## Ubiquitin-ribosomal protein eS31 fusion protein (RPS31), Saccharomyces cerevisiae

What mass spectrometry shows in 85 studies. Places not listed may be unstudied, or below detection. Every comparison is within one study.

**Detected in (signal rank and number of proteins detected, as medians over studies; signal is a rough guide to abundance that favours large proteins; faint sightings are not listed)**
  cultured cells; rank 140 of 2900 (71 studies, middle half 86 to 220)

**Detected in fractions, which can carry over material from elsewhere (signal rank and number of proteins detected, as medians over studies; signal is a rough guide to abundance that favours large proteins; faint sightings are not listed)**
  cultured cells, 12,000 g pellet; rank 6 of 3600 (1 study)
  cultured cells, 6,000 g pellet; rank 7 of 4000 (1 study)
  cultured cells, 1,000 g pellet; rank 8 of 3900 (1 study)
  cultured cells, cytosol; rank 8 of 2600 (1 study)
  cultured cells, 3,000 g pellet; rank 12 of 3900 (1 study)
  cultured cells, 24,000 g pellet; rank 17 of 3400 (1 study)
  cultured cells, insoluble fraction; rank 73 of 3200 (1 study)
  cultured cells, carbonate-washed membranes; rank 73 of 2900 (1 study)
  cultured cells, nucleus; rank 82 of 3400 (1 study)
  cultured cells, ribosomes; rank 62 of 1900 (1 study)
  cultured cells, ER membranes, Rtn1 immunoisolation; rank 74 of 2300 (1 study)
  cultured cells, chromatin; rank 100 of 4300 (2 studies, 84 to 120)
  cultured cells, 78,000 g pellet; rank 92 of 2800 (1 study)
  cultured cells, ER membranes, Elo3 immunoisolation; rank 85 of 2100 (1 study)
  cultured cells, mitochondria; rank 120 of 2800 (3 studies, 57 to 300)
  cultured cells, vacuolar membrane; rank 140 of 2600 (1 study)
  cultured cells, crude membranes; rank 210 of 3500 (1 study)
  cultured cells, size-exclusion fraction 6 (high molecular weight); rank 110 of 580 (1 study)
  cultured cells, size-exclusion fraction 5 (high molecular weight); rank 110 of 610 (1 study)
  cultured cells, vacuoles; rank 270 of 1100 (1 study)

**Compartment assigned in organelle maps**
  ribosome; yeast cells

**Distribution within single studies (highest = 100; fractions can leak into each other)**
  fractions of cultured cells: carbonate-washed membranes 100, crude membranes 51, whole 26, ER membranes, Rtn1 immunoisolation 18
  fractions of cultured cells: 100 kDa filter retentate 100, 30 kDa filter retentate 3, 50 kDa filter retentate 1
  fractions of cultured cells: cytosol 100, 24,000 g pellet 61, 1,000 g pellet 60, 12,000 g pellet 56, down to 78,000 g pellet 39

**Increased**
  12 °C vs 30 °C [Saccharomyces cerevisiae bioethanol strain Ethanol Red grown in anaerobic glucose-limited chemostats]: 2.5-fold (n=3)

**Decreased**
  ethanol vs glucose as carbon source, wild type [Saccharomyces cerevisiae cells]: 1.6-fold (n=4)

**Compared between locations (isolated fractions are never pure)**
  Elo3-isolated ER membranes vs whole cell lysate [Saccharomyces cerevisiae cells expressing Elo3 bait grown in SCD complete medium]: 1.9-fold higher (n=3)
  Rtn1-isolated ER membranes vs whole cell lysate [Saccharomyces cerevisiae cells expressing Rtn1 bait grown in SCD complete medium]: 2.1-fold higher (n=3)

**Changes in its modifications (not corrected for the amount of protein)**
  S122 phosphorylation (P05759): 8 days of starvation vs exponential growth, both untreated [Saccharomyces cerevisiae cells grown in SD medium]: 14-fold higher (n=3)
  S122 phosphorylation (P05759): starvation vs exponential growth [Saccharomyces cerevisiae BY4741 cells]: 4-fold higher (n=2)
  S57 phosphorylation (P05759): 8 days of starvation vs exponential growth, both untreated [Saccharomyces cerevisiae cells grown in SD medium]: 6.1-fold higher (n=3)